== NP_001231652.1 – eukaryotic translation initiation factor 3 subunit D, Sus scrofa ==

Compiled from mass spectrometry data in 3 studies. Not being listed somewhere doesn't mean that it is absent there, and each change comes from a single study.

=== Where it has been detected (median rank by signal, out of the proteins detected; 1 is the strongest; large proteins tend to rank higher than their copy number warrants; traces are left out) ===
* muscle satellite cells [no. 840 of 2700 (1 study)]
* skeletal muscle (thigh) [no. 1100 of 1700 (1 study)]
* skeletal muscle (upper arm) [no. 1000 of 1600 (1 study)]
* skeletal muscle [no. 1100 of 1800 (2 studies, 900 to 1400)]